Equus caballus Aldo-keto reductase family 1 member C23-like protein (PGFS) [Q6W8P9]

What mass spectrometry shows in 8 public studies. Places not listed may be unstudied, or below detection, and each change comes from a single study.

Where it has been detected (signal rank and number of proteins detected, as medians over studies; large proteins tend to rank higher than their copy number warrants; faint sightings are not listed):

endometrium — #120 of 2000 (1 study)
right ventricle — #200 of 4600 (1 study)
right atrium — #190 of 3900 (2 studies, 180 to 210)
left atrium — #220 of 3100 (3 studies, 180 to 1300)
left ventricle — #320 of 3600 (2 studies, 270 to 380)
superficial digital flexor tendon — #600 of 4600 (1 study)
common digital extensor tendon — #620 of 3800 (1 study)
gluteal muscle — #180 of 310 (1 study)
deep digital flexor tendon — #690 of 3900 (1 study)
synovial fluid — #300 of 670 (1 study)
articular cartilage — #1200 of 3000 (1 study)